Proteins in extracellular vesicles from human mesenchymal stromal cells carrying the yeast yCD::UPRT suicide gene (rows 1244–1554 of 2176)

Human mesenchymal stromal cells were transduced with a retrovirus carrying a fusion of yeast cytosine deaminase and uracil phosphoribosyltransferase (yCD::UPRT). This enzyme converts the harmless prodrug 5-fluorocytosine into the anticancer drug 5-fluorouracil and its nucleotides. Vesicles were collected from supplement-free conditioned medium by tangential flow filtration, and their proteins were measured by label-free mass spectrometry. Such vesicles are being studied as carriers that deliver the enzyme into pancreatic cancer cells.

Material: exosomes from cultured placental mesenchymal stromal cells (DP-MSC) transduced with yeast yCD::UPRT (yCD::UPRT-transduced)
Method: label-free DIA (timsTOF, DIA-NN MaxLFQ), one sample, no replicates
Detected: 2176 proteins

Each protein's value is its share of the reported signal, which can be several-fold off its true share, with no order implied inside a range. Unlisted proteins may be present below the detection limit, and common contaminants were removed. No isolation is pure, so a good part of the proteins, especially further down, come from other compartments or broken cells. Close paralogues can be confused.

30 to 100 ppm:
gene_name,protein,usual_location
A2ML1,Alpha-2-macroglobulin-like protein 1,secreted
ACBD3,Golgi resident protein GCP60,Golgi and mitochondrion
ADAM15,Disintegrin and metalloproteinase domain-containing protein 15,endomembrane system and cell junction
ADD3,Gamma-adducin,cytoplasm and cytoskeleton
ADH5,Alcohol dehydrogenase class-3,cytoplasm
ADI1,Acireductone dioxygenase,cytoplasm and nucleus
ADM,Pro-adrenomedullin,secreted
ADPRS,ADP-ribosylhydrolase ARH3,nucleus and cytoplasm
AHSA1,Activator of 90 kDa heat shock protein ATPase homolog 1,cytoplasm and cytosol
AK3,"GTP:AMP phosphotransferase AK3, mitochondrial",mitochondrion
ALOXE3,Hydroperoxide isomerase ALOXE3,cytoplasm
AMDHD2,N-acetylglucosamine-6-phosphate deacetylase,
ANG,Angiogenin,secreted and nucleus
ANKFY1,Rabankyrin-5,cytoplasm and endosome membrane
ANP32B,Acidic leucine-rich nuclear phosphoprotein 32 family member B,nucleus and cytoplasm
AP1G1,AP-1 complex subunit gamma-1,Golgi and cytoplasmic vesicle
APOL1,Apolipoprotein L1,secreted
APPL2,DCC-interacting protein 13-beta,early endosome membrane and nucleus
ARF6,ADP-ribosylation factor 6,cytoplasm and cytosol
ARL3,ADP-ribosylation factor-like protein 3,Golgi and cytoplasm
ATP2B4,Plasma membrane calcium-transporting ATPase 4,cell membrane and cell projection
B3GAT3,Galactosylgalactosylxylosylprotein 3-beta-glucuronosyltransferase 3,Golgi
BAG3,BAG family molecular chaperone regulator 3,nucleus and cytoplasm
BIN2,Bridging integrator 2,cytoplasm and cell projection
BLVRB,Flavin reductase (NADPH),cytoplasm
BRK1,Protein BRICK1,cytoplasm and cytoskeleton
CA2,Carbonic anhydrase 2,cytoplasm and cell membrane
CAV2,Caveolin-2,nucleus and cytoplasm
CAVIN2,Caveolae-associated protein 2,cytoplasm and cytosol
CBS,Cystathionine beta-synthase,cytoplasm and nucleus
CCN3,CCN family member 3,secreted and cytoplasm
CDV3,Protein CDV3 homolog,cytoplasm
CFL2,Cofilin-2,nucleus and cytoplasm
CHMP5,Charged multivesicular body protein 5,cytoplasm and cytosol
CHPF,Chondroitin sulfate synthase 2,Golgi and cytoplasm
CHPF2,Chondroitin sulfate glucuronyltransferase,Golgi
CHST3,Carbohydrate sulfotransferase 3,Golgi
CNBP,CCHC-type zinc finger nucleic acid binding protein,nucleus and cytoplasm
CNDP1,Beta-Ala-His dipeptidase,secreted
COG5,Conserved oligomeric Golgi complex subunit 5,cytoplasm and cytosol
COPS7B,COP9 signalosome complex subunit 7b,cytoplasm and nucleus
CPN1,Carboxypeptidase N catalytic chain,secreted and extracellular space
CPNE1,Copine-1,nucleus and cytoplasm
CPOX,"Oxygen-dependent coproporphyrinogen-III oxidase, mitochondrial",mitochondrion
CRKL,Crk-like protein,
CRTAC1,Cartilage acidic protein 1,secreted and extracellular space
CSNK2A1,Casein kinase II subunit alpha,nucleus
CSRP2,Cysteine and glycine-rich protein 2,nucleus
CTNNA1,Catenin alpha-1,cytoplasm and cytoskeleton
CYB5R3,NADH-cytochrome b5 reductase 3,endoplasmic reticulum and mitochondrion
DDX17,Probable ATP-dependent RNA helicase DDX17,nucleus and nucleolus
DLG1,Disks large homolog 1,cell membrane and basolateral cell membrane
DLST,"Dihydrolipoyllysine-residue succinyltransferase component of 2-oxoglutarate dehydrogenase complex, mitochondrial",mitochondrion and nucleus
DMBT1,Scavenger receptor cysteine-rich domain-containing protein DMBT1,secreted
DPP9,Dipeptidyl peptidase 9,cytoplasm and cytosol
DYNC1I2,Cytoplasmic dynein 1 intermediate chain 2,cytoplasm and cytoskeleton
DYNC1LI1,Cytoplasmic dynein 1 light intermediate chain 1,cytoplasm and chromosome
ECH1,"Delta(3,5)-Delta(2,4)-dienoyl-CoA isomerase, mitochondrial",mitochondrion and peroxisome
EFNB1,Ephrin-B1,cell membrane and membrane raft
EFTUD2,116 kDa U5 small nuclear ribonucleoprotein component,nucleus
EGFR,Epidermal growth factor receptor,cell membrane and endoplasmic reticulum
EIF2S2,Eukaryotic translation initiation factor 2 subunit 2,cytoplasm and cytosol
EIF3I,Eukaryotic translation initiation factor 3 subunit I,cytoplasm
EIF3M,Eukaryotic translation initiation factor 3 subunit M,cytoplasm
EIF4G1,Eukaryotic translation initiation factor 4 gamma 1,cytoplasm and nucleus
EIF5,Eukaryotic translation initiation factor 5,cytoplasm
EIF5B,Eukaryotic translation initiation factor 5B,cytoplasm
ELOB,Elongin-B,nucleus
EML4,Echinoderm microtubule-associated protein-like 4,cytoplasm and cytoskeleton
EPDR1,Mammalian ependymin-related protein 1,lysosome and secreted
EWSR1,RNA-binding protein EWS,nucleus and cytoplasm
F10,Coagulation factor X,secreted
F11,Coagulation factor XI,secreted
FAHD1,"Oxaloacetate tautomerase FAHD1, mitochondrial",mitochondrion and cytoplasm
FARP1,"FERM, ARHGEF and pleckstrin domain-containing protein 1",cell membrane and synapse
FHL3,Four and a half LIM domains protein 3,nucleus and cytoplasm
FKBP4,Peptidyl-prolyl cis-trans isomerase FKBP4,cytoplasm and cytosol
FYCO1,FYVE and coiled-coil domain-containing protein 1,cytoplasmic vesicle and autophagosome
FZD7/FZD2,Frizzled-7,cell membrane and endosome membrane
GALNT6,Polypeptide N-acetylgalactosaminyltransferase 6,Golgi
GCLC,Glutamate--cysteine ligase catalytic subunit,
GCNT1,"Beta-1,3-galactosyl-O-glycosyl-glycoprotein beta-1,6-N-acetylglucosaminyltransferase",Golgi
GET3,ATPase GET3,cytoplasm and endoplasmic reticulum
GJA1,Gap junction alpha-1 protein,cell membrane and cell junction
GLB1,Beta-galactosidase,lysosome and cytoplasm
GLIPR2,Golgi-associated plant pathogenesis-related protein 1,Golgi
GMFB,Glia maturation factor beta,
GNAQ,Guanine nucleotide-binding protein G(q) subunit alpha,cell membrane and Golgi
GOLIM4,Golgi integral membrane protein 4,Golgi and endosome membrane
GPLD1,Phosphatidylinositol-glycan-specific phospholipase D,secreted
GSTM3,Glutathione S-transferase Mu 3,cytoplasm
GUSB,Beta-glucuronidase,lysosome
GYS1,"Glycogen [starch] synthase, muscle",
H6PD,GDH/6PGL endoplasmic bifunctional protein,endoplasmic reticulum
HAL,Histidine ammonia-lyase,
HDHD2,Haloacid dehalogenase-like hydrolase domain-containing protein 2,
HEBP1,Heme-binding protein 1,cytoplasm
HIBADH,"3-hydroxyisobutyrate dehydrogenase, mitochondrial",mitochondrion
HPR,Haptoglobin-related protein,secreted
HSPA9,"Stress-70 protein, mitochondrial",mitochondrion and nucleus
IGFALS,Insulin-like growth factor-binding protein complex acid labile subunit,secreted and extracellular space
IL11,Interleukin-11,secreted
ILF2,Interleukin enhancer-binding factor 2,nucleus and nucleolus
ISOC1,Isochorismatase domain-containing protein 1,
ISYNA1,Inositol-3-phosphate synthase 1,cytoplasm
ITGA2B,Integrin alpha-IIb,membrane
ITGA4,Integrin alpha-4,membrane
JAG1,Protein jagged-1,membrane and cell membrane
JPT1,Jupiter microtubule associated homolog 1,nucleus and cytoplasm
JPT2,Jupiter microtubule associated homolog 2,cytoplasm and nucleus
KANK2,KN motif and ankyrin repeat domain-containing protein 2,cytoplasm and mitochondrion
KIRREL1,Kin of IRRE-like protein 1,cell membrane
KPNA3,Importin subunit alpha-4,cytoplasm and nucleus
KYNU,Kynureninase,cytoplasm and cytosol
LACTB2,Endoribonuclease LACTB2,mitochondrion
LAMTOR3,Ragulator complex protein LAMTOR3,late endosome membrane
LARS1,"Leucine--tRNA ligase, cytoplasmic",cytoplasm
LIPA,Lysosomal acid lipase/cholesteryl ester hydrolase,lysosome
LNPEP,Leucyl-cystinyl aminopeptidase,cell membrane and secreted
LRP1B,Low-density lipoprotein receptor-related protein 1B,membrane
LRRC15,Leucine-rich repeat-containing protein 15,cell membrane
LRRC47,Leucine-rich repeat-containing protein 47,
MAN2C1,Alpha-mannosidase 2C1,cytoplasm
MARS1,"Methionine--tRNA ligase, cytoplasmic",cytoplasm and cytosol
MAT2B,Methionine adenosyltransferase 2 subunit beta,
MDK,Midkine,secreted
MEGF10,Multiple epidermal growth factor-like domains protein 10,cell membrane and cell projection
MET,Hepatocyte growth factor receptor,membrane and secreted
MFSD1,Lysosomal dipeptide transporter MFSD1,lysosome
MGAT4B,"Alpha-1,3-mannosyl-glycoprotein 4-beta-N-acetylglucosaminyltransferase B",Golgi
MIA3,Transport and Golgi organization protein 1 homolog,endoplasmic reticulum
MMP1,Interstitial collagenase,secreted and extracellular space
MOB1B/MOB1A,MOB kinase activator 1B,cytoplasm and nucleus
MPZL1,Myelin protein zero-like protein 1,membrane
MTDH,Protein LYRIC,endoplasmic reticulum and nucleus
NAPA,Alpha-soluble NSF attachment protein,cell membrane
NCAM1,Neural cell adhesion molecule 1,cell membrane and secreted
NEDD8,Ubiquitin-like protein NEDD8,nucleus
NEU1,Sialidase-1,lysosome and cell membrane
NEXN,Nexilin,cytoplasm and cytoskeleton
NIPSNAP3A,Protein NipSnap homolog 3A,cytoplasm and cytosol
NME3,Nucleoside diphosphate kinase 3,mitochondrion and cytoplasm
NPC1,NPC intracellular cholesterol transporter 1,late endosome membrane and lysosome
NPTN,Neuroplastin,cell membrane and postsynaptic density
NQO1,NAD(P)H dehydrogenase [quinone] 1,cytoplasm and cytosol
NQO2,Ribosyldihydronicotinamide dehydrogenase [quinone],cytoplasm
NRDC,Nardilysin,mitochondrion and cell projection
NSFL1C,NSFL1 cofactor p47,nucleus and Golgi
NTNG1,Netrin-G1,cell membrane
NXN,Nucleoredoxin,cytoplasm and cytosol
OXSR1,Serine/threonine-protein kinase OSR1,cytoplasm
P3H3,Prolyl 3-hydroxylase 3,endoplasmic reticulum
PA2G4,Proliferation-associated protein 2G4,cytoplasm and nucleus
PBDC1,Protein PBDC1,
PCDHGA11,Protocadherin gamma-A11,cell membrane
PCDHGA6,Protocadherin gamma-A6,cell membrane
PCDHGC5,Protocadherin gamma-C5,cell membrane
PCK2,"Phosphoenolpyruvate carboxykinase [GTP], mitochondrial",mitochondrion
PDE4DIP,Myomegalin,Golgi and cytoplasm
PDGFRL,Platelet-derived growth factor receptor-like protein,secreted
PENK,Proenkephalin-A,cytoplasmic vesicle and secretory vesicle
PFDN2,Prefoldin subunit 2,nucleus and cytoplasm
PFDN4,Prefoldin subunit 4,nucleus and cytoplasm
PFDN5,Prefoldin subunit 5,nucleus and cytoplasm
PFDN6,Prefoldin subunit 6,
PFKL,"ATP-dependent 6-phosphofructokinase, liver type",cytoplasm
PGLYRP2,N-acetylmuramoyl-L-alanine amidase,secreted and membrane
PGP,Glycerol-3-phosphate phosphatase,
PGRMC1,Membrane-associated progesterone receptor component 1,microsome membrane and smooth endoplasmic reticulum membrane
PHPT1,14 kDa phosphohistidine phosphatase,cytoplasm
PIGR,Polymeric immunoglobulin receptor,cell membrane and secreted
PKD1,Polycystin-1,cell membrane and cell projection
PLCB3,"1-phosphatidylinositol 4,5-bisphosphate phosphodiesterase beta-3",cytoplasm and membrane
PLEKHO2,Pleckstrin homology domain-containing family O member 2,
PLIN3,Perilipin-3,lipid droplet and endosome membrane
PLXNA1,Plexin-A1,cell membrane
POF1B,Protein POF1B,cell junction and tight junction
POFUT1,GDP-fucose protein O-fucosyltransferase 1,endoplasmic reticulum
PPA2,"Inorganic pyrophosphatase 2, mitochondrial",mitochondrion
PPME1,Protein phosphatase methylesterase 1,
PPP1CB,Serine/threonine-protein phosphatase PP1-beta catalytic subunit,cytoplasm and nucleus
PPP1R12A,Protein phosphatase 1 regulatory subunit 12A,cytoplasm and cytoskeleton
PPP1R7,Protein phosphatase 1 regulatory subunit 7,nucleus
PPP4C,Serine/threonine-protein phosphatase 4 catalytic subunit,cytoplasm and nucleus
PRPF19,Pre-mRNA-processing factor 19,nucleus and nucleoplasm
PSMD5,26S proteasome non-ATPase regulatory subunit 5,
PSMD8,26S proteasome non-ATPase regulatory subunit 8,
PSME3,Proteasome activator complex subunit 3,nucleus and cytoplasm
PTGES3,Prostaglandin E synthase 3,cytoplasm
PTGR1,Prostaglandin reductase 1,cytoplasm
PTPRJ,Receptor-type tyrosine-protein phosphatase eta,cell membrane and cell projection
PTPRS,Receptor-type tyrosine-protein phosphatase S,cell membrane and cell projection
PURB,Transcriptional regulator protein Pur-beta,nucleus
QARS1,Glutamine--tRNA ligase,cytoplasm and cytosol
RABEP2,Rab GTPase-binding effector protein 2,cytoplasm and early endosome
RABGGTA,Geranylgeranyl transferase type-2 subunit alpha,
RANBP1,Ran-specific GTPase-activating protein,
RAP1GDS1,Rap1 GTPase-GDP dissociation stimulator 1,cytoplasm and cytosol
RBM8A,RNA-binding protein 8A,nucleus and cytoplasm
RCN2,Reticulocalbin-2,endoplasmic reticulum
REEP5,Receptor expression-enhancing protein 5,endoplasmic reticulum and sarcoplasmic reticulum membrane
RNF14,E3 ubiquitin-protein ligase RNF14,cytoplasm and nucleus
RPL17,Large ribosomal subunit protein uL22,cytoplasm
RPL18A,Large ribosomal subunit protein eL20,cytoplasm
RPL28,Large ribosomal subunit protein eL28,cytoplasm
RPL36,Large ribosomal subunit protein eL36,cytoplasm and cytosol
RPL8,Large ribosomal subunit protein uL2,cytoplasm
RPN1,Dolichyl-diphosphooligosaccharide--protein glycosyltransferase subunit 1,endoplasmic reticulum and melanosome
RPN2,Dolichyl-diphosphooligosaccharide--protein glycosyltransferase subunit 2,endoplasmic reticulum
RPS15A,Small ribosomal subunit protein uS8,cytoplasm and nucleus
RPS23,Small ribosomal subunit protein uS12,cytoplasm and cytosol
RPS7,Small ribosomal subunit protein eS7,cytoplasm and cytoskeleton
RRAGC,Ras-related GTP-binding protein C,cytoplasm and nucleus
RRAS,Ras-related protein R-Ras,cell membrane
RRM2B,Ribonucleoside-diphosphate reductase subunit M2 B,cytoplasm and nucleus
SCG2,Secretogranin-2,secreted
SEC13,Protein SEC13 homolog,cytoplasmic vesicle and copii-coated vesicle membrane
SEC24D,Protein transport protein Sec24D,cytoplasmic vesicle and copii-coated vesicle membrane
SELENOM,Selenoprotein M,cytoplasm and perinuclear region
SEMA3B,Semaphorin-3B,secreted and endoplasmic reticulum
SEMA3D,Semaphorin-3D,secreted
SEMG1,Semenogelin-1,secreted
SERBP1,SERPINE1 mRNA-binding protein 1,cytoplasm and nucleus
SERPINB8,Serpin B8,cytoplasm
SERPINB9,Serpin B9,cytoplasm
SEZ6L2,Seizure 6-like protein 2,cell membrane and endoplasmic reticulum
SF3B2,Splicing factor 3B subunit 2,nucleus
SGTA,Small glutamine-rich tetratricopeptide repeat-containing protein alpha,cytoplasm and nucleus
SKIC8,Superkiller complex protein 8,nucleus and cytoplasm
SLC7A5,Large neutral amino acids transporter small subunit 1,apical cell membrane and cell membrane
SLK,STE20-like serine/threonine-protein kinase,cytoplasm
SMS,Spermine synthase,
SNRPGP15/SNRPG,Putative small nuclear ribonucleoprotein G-like protein 15,nucleus
SNX18,Sorting nexin-18,endomembrane system and endosome membrane
SNX9,Sorting nexin-9,cytoplasmic vesicle membrane and cell membrane
SPESP1,Sperm equatorial segment protein 1,cytoplasmic vesicle and secretory vesicle
SQSTM1,Sequestosome-1,cytoplasmic vesicle and autophagosome
SRC,Proto-oncogene tyrosine-protein kinase Src,cell membrane and mitochondrion
SRP14,Signal recognition particle 14 kDa protein,cytoplasm
SRSF2,Serine/arginine-rich splicing factor 2,nucleus and nucleoplasm
SSBP1,"Single-stranded DNA-binding protein, mitochondrial",mitochondrion
SUSD5,Sushi domain-containing protein 5,membrane
SYNGR2,Synaptogyrin-2,cytoplasmic vesicle membrane and cytoplasmic vesicle
SYPL1,Synaptophysin-like protein 1,cytoplasmic vesicle membrane and melanosome
TBCB,Tubulin-folding cofactor B,cytoplasm and cytoskeleton
TGFBR3,Transforming growth factor beta receptor type 3,cell membrane and secreted
THBS4,Thrombospondin-4,endoplasmic reticulum and sarcoplasmic reticulum
TIPRL,TIP41-like protein,cytoplasm
TMBIM1,Protein lifeguard 3,membrane and lysosome
TMEM106B,Transmembrane protein 106B,late endosome membrane and lysosome
TMEM132A,Transmembrane protein 132A,Golgi and endoplasmic reticulum
TOLLIP,Toll-interacting protein,cytoplasm and endosome
TP53BP1,TP53-binding protein 1,nucleus and chromosome
TPST1,Protein-tyrosine sulfotransferase 1,Golgi
TSPAN6,Tetraspanin-6,membrane
TUBAL3,Tubulin alpha chain-like 3,cytoplasm and cytoskeleton
TWF1,Twinfilin-1,cytoplasm and cytoskeleton
TWF2,Twinfilin-2,cytoplasm and cytoskeleton
TXNDC12,Thioredoxin domain-containing protein 12,endoplasmic reticulum
U2AF2,Splicing factor U2AF 65 kDa subunit,nucleus
UBE2M,NEDD8-conjugating enzyme Ubc12,
UBE2R2,Ubiquitin-conjugating enzyme E2 R2,
USO1,General vesicular transport factor p115,cytoplasm and cytosol
USP14,Ubiquitin carboxyl-terminal hydrolase 14,cytoplasm and cell membrane
UTRN,Utrophin,postsynaptic cell membrane and cytoplasm
VAPA,Vesicle-associated membrane protein-associated protein A,endoplasmic reticulum and cell membrane
VEGFA,"Vascular endothelial growth factor A, long form",cytoplasm and nucleus
ZMYM2,Zinc finger MYM-type protein 2,nucleus
ZPR1,Zinc finger protein ZPR1,nucleus and nucleolus

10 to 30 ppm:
gene,protein,usual_location
ADAMTS2,A disintegrin and metalloproteinase with thrombospondin motifs 2,secreted and extracellular space
ADIPOQ,Adiponectin,secreted
B3GNT9,"UDP-GlcNAc:betaGal beta-1,3-N-acetylglucosaminyltransferase 9",Golgi
BANF1,Barrier-to-autointegration factor,nucleus and chromosome
BPIFA1,BPI fold-containing family A member 1,secreted
C11orf54,Ester hydrolase C11orf54,nucleus and cytoplasm
CARM1,Histone-arginine methyltransferase CARM1,nucleus and cytoplasm
COPZ1,Coatomer subunit zeta-1,cytoplasm and Golgi
CPN2,Carboxypeptidase N subunit 2,secreted
CTSV,Cathepsin L2,lysosome
CYB5R2,NADH-cytochrome b5 reductase 2,
DBNL,Drebrin-like protein,cytoplasm and cytoskeleton
EHD4,EH domain-containing protein 4,early endosome membrane and recycling endosome membrane
EIF3D,Eukaryotic translation initiation factor 3 subunit D,cytoplasm
EPHX1,Epoxide hydrolase 1,microsome membrane and endoplasmic reticulum
GART,Trifunctional purine biosynthetic protein adenosine-3,
HMGN1,Non-histone chromosomal protein HMG-14,nucleus and cytoplasm
HTRA3,Serine protease HTRA3,secreted
IAH1,Isoamyl acetate-hydrolyzing esterase 1 homolog,
ITGA6,Integrin alpha-6,cell membrane
LAMTOR1,Ragulator complex protein LAMTOR1,lysosome and late endosome membrane
LYPLA1,Acyl-protein thioesterase 1,cytoplasm and cell membrane
OLFML2A,Olfactomedin-like protein 2A,secreted
PAIP1,Polyadenylate-binding protein-interacting protein 1,cytoplasm
PARP4,Protein mono-ADP-ribosyltransferase PARP4,cytoplasm and nucleus
PDLIM2,PDZ and LIM domain protein 2,cytoplasm and nucleus
PLXNA3,Plexin-A3,cell membrane
PPP6C,Serine/threonine-protein phosphatase 6 catalytic subunit,mitochondrion and cytoplasm
PRKAR1A,cAMP-dependent protein kinase type I-alpha regulatory subunit,cell membrane
PYCARD,Apoptosis-associated speck-like protein containing a CARD,cytoplasm and inflammasome
RAB21,Ras-related protein Rab-21,endoplasmic reticulum and Golgi
RAB8A,Ras-related protein Rab-8A,cell membrane and Golgi
RBMX,"RNA-binding motif protein, X chromosome",nucleus
RPL3,Large ribosomal subunit protein uL3,nucleus and nucleolus
S100A2,Protein S100-A2,
SKIC3,Superkiller complex protein 3,cytoplasm and nucleus
SNRPF,Small nuclear ribonucleoprotein F,cytoplasm and cytosol
SWAP70,Switch-associated protein 70,cytoplasm and cell membrane
TES,Testin,cytoplasm and cell junction
TUBB6,Tubulin beta-6 chain,cytoplasm and cytoskeleton
UPF1,Regulator of nonsense transcripts 1,cytoplasm and p-body
USP7,Ubiquitin carboxyl-terminal hydrolase 7,nucleus and cytoplasm